# AGO2, Protein argonaute-2 in Sus scrofa [A0A286ZQ43]

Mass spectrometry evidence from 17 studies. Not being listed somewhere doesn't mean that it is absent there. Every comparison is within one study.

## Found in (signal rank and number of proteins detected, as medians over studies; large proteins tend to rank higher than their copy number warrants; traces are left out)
  stomach fundus [rank 760 of 2400 (1 study)]
  longissimus dorsi muscle [rank 1300 of 5100 (1 study)]
  peripheral blood mononuclear cells [rank 1000 of 2800 (1 study)]
  anterior pituitary cells [rank 1800 of 6400 (1 study)]
  pituitary gland [rank 2000 of 6400 (1 study)]
  right atrium [rank 1800 of 5200 (1 study)]
  left atrium [rank 1900 of 5200 (1 study)]
  left ventricle [rank 1900 of 5000 (1 study)]
  right ventricle [rank 1900 of 5000 (1 study)]
  lung [rank 2300 of 6100 (1 study)]
  granulosa cells [rank 1900 of 4300 (1 study)]
  pancreas [rank 2500 of 6500 (2 studies, 2400 to 2600)]
  lung [rank 2200 of 4600 (1 study)]
  endometrium [rank 2400 of 5100 (1 study)]
  lung upper lobe [rank 2000 of 2900 (1 study)]
  liver [rank 2800 of 5600 (1 study)]
  skeletal muscle [rank 2100 of 3000 (1 study)]
  lung lower lobe [rank 2200 of 3200 (1 study)]
  jejunum [rank 2400 of 3500 (1 study)]
  cerebral cortex [rank 3100 of 4600 (1 study)]
  pancreatic ductal organoids [rank 4300 of 8300 (1 study)]

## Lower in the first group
  longissimus dorsi muscle of large-body Lijiang pigs; 6 months vs 0 months old, large-body Lijiang pigs: 1.7× (n=3)
  lung biopsies of anaesthetised Yorkshire pigs; endpoint after lavage and harmful ventilation vs before injury: 3.5× (n=2)